Mus musculus Nfya, Nuclear transcription factor Y subunit alpha

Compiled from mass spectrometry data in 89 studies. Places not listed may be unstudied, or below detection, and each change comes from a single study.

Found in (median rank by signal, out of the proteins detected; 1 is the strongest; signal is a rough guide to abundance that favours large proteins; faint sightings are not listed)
* hematopoietic progenitor cells — #1400 of 6600 (1 study)
* cultured microglia — #1700 of 7000 (1 study)
* CD4+ T cells — #1700 of 6100 (3 studies, 1700 to 4700)
* peritoneal macrophages — #1800 of 6800 (1 study)
* liver-recruited macrophages — #1500 of 4600 (1 study)
* bone marrow neutrophils — #1400 of 3400 (1 study)
* brain endothelial cells — #2000 of 4900 (2 studies, 1400 to 2600)
* preMegE bone marrow progenitors — #2000 of 4200 (1 study)
* pre-B cells — #1700 of 3100 (1 study)
* lineage-negative bone marrow cells — #2000 of 4000 (1 study)
* BV-2 cells — #2700 of 7100 (2 studies, 1700 to 3700)
* preCFU-E bone marrow progenitors — #2200 of 4400 (1 study)
* lung neutrophils — #2100 of 3800 (1 study)
* bone marrow-derived macrophages — #2700 of 6300 (2 studies, 2400 to 3000)
* spinal cord stem cell cultures — #3100 of 7700 (1 study)
* pancreatic cancer cells — #3000 of 7100 (1 study)
* retinal progenitor cells — #2500 of 4700 (1 study)
* bone marrow pro/pre-B cells — #2400 of 4200 (1 study)
* fibroblasts — #2700 of 4800 (1 study)
* thymus — #3500 of 7900 (2 studies, 3000 to 4000)
* embryonic fibroblasts — #3400 of 7300 (6 studies, 1600 to 6000)
* retina — #2900 of 5300 (2 studies, 2700 to 3100)
* bone marrow monocytes — #2600 of 4100 (1 study)
* CD8+ T cells — #3300 of 6800 (8 studies, middle half 2300 to 4000)
* Hoxb8 progenitor cells — #2800 of 4800 (1 study)
* spleen — #3700 of 8200 (4 studies, 1700 to 5000)
* γδT17 cells — #3200 of 6100 (1 study)
* J774A.1 cells — #3300 of 5900 (1 study)
* Pfa1 cells — #2700 of 4100 (1 study)
* microglia — #3400 of 6300 (5 studies, 850 to 5500)
* spinal cord neural stem cells — #3300 of 5400 (1 study)
* IMG microglial cells — #4100 of 8100 (1 study)
* B cells — #3800 of 6800 (2 studies, 2400 to 5100)
* embryonic stem cells — #3600 of 6100 (11 studies, middle half 2900 to 4000)
* lung tumor — #3100 of 4400 (1 study)
* cerebellum — #3900 of 6900 (1 study)
* ovary — #4100 of 7900 (1 study)
* BMA3.1A7 cells — #3500 of 5500 (1 study)
* cytotoxic T cells — #3900 of 6800 (3 studies, 3500 to 4000)
* spleen B cells — #3700 of 5900 (2 studies)
* blood progenitor cells — #4400 of 8300 (1 study)
* MutuDC cells — #3900 of 6400 (1 study)
* skin fibroblasts — #3700 of 5400 (1 study)
* E0771 cells — #4000 of 6000 (1 study)
* embryo — #3900 of 5700 (1 study)
* head — #3900 of 5800 (1 study)
* somites — #4500 of 7500 (1 study)
* gastruloids — #3800 of 5500 (1 study)
* muscle stem cells — #4400 of 6900 (1 study)
* embryonic cerebral cortex — #4100 of 6200 (2 studies, 3400 to 4900)
* RAW264.7 cells — #4200 of 6200 (1 study)
* immortalized bone marrow-derived macrophages — #4200 of 6300 (1 study)
* anterior presomitic mesoderm — #4700 of 7500 (1 study)
* liver — #4400 of 6600 (3 studies, 4100 to 4600)
* NIH-3T3 cells — #4500 of 6800 (1 study)
* posterior presomitic mesoderm — #4800 of 7400 (1 study)
* kidney glomerulus — #5800 of 8800 (1 study)
* brain — #6300 of 9900 (1 study)

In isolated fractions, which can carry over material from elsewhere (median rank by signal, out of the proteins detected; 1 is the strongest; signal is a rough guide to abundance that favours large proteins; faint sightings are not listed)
* embryonic stem cells, nucleus — #560 of 4900 (2 studies, 300 to 810)
* RAW264.7 cells, phagosomes — #800 of 2800 (1 study)

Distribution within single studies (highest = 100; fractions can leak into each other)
* microglia 100, BV-2 cells 35, cultured microglia 31
* fractions of neural stem cells: nucleus 100, cytosol 45, whole 34

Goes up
* mouse embryonic fibroblasts and early iPSC colonies during reprogramming with Yamanaka factors | day 3 vs day 0 of reprogramming, wild-type | 2.6x (n=3)
* liver of male C57BL/6 mice | CCl4 vs olive oil control | 1.4x (n=3)
* mouse MBEC4 brain microvascular endothelial cells | low arginine vs normal arginine medium, both with DMSO | 1.6x (n=3)
* subcutaneous white adipose tissue of male C57BL/6J mice | cold (5 °C) vs thermoneutral (30 °C), 3 weeks | 2.5x (n=5)

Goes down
* primary B cells from mouse lymph nodes, activated in culture | LPS + IL-4 stimulation vs naive | 1.7x (n=3)
* CD19+ B cells sorted from lymph nodes of adult C57BL/6 mice | LPS and IL-4 (24 h) vs naive | 1.9x (n=3)
* B cells purified from lymph nodes of adult C57BL/6 mice | anti-CD40 (40 h) vs naive | 2.4x (n=3)
* B cells purified from lymph nodes of adult C57BL/6 mice | anti-CD40 + IL-4 (40 h) vs naive | 3.2x (n=3)
* B cells purified from lymph nodes of adult C57BL/6 mice | anti-IgM (40 h) vs naive | 3.2x (n=3)
* B cells purified from lymph nodes of adult C57BL/6 mice | anti-IgM + anti-CD40 (40 h) vs naive | 2.5x (n=3); this study has 2 more such comparisons
* sorted CD45-intermediate B220-intermediate IgM-negative pro- and pre-B cell precursors from bone marrow of mice | leukemia with heterozygous mutant IL7R vs control pro/pre-B cells | 1.8x (n=3)
* primary CD4+ T cells from mice transduced with an empty vector | CD3/CD28 activation for 48 h vs non-stimulated, empty vector | 1.7x (n=4)
* CD8+ T cells from wild-type mice | CD3/CD28 stimulation for 48 h vs not stimulated, Foxk1 knockout | 2.2x (n=4)
* mouse embryonic fibroblasts and early iPSC colonies during reprogramming with Yamanaka factors | CYLD-deficient vs wild-type, day 3 of reprogramming | 2.2x (n=3)
* neutrophils differentiated from mouse Hoxb8 cells for 4 days vs mouse Hoxb8 cell-derived progenitors, before differentiation | day 4 neutrophils vs day 0 progenitors, control cells | 1.6x (n=3)
* phagosomes isolated from RAW264.7 mouse macrophages | IFN-γ activation vs resting | 3.4x (n=3)

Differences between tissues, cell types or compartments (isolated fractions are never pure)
* Mus musculus | isolated brain endothelial cells vs full brain tissue | quantified only in Brain endothelial cells (n=4)
* mouse neural stem cells | nucleus vs whole cell input | 2.8x higher (n=4)
* mouse neural stem cells | nucleus vs cytosol | 2.1x higher (n=4)

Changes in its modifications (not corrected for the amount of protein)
* S325 phosphorylation (P23708): mouse Ba/F3 pro-B cells expressing JAK2 | JAK2 V617F vs wild-type JAK2, both untreated | quantified only in WT untreated (n=4)
* S325 phosphorylation (P23708): mouse Ba/F3 pro-B cells expressing JAK2 | EPO vs untreated, wild-type JAK2 | 2x lower (n=4)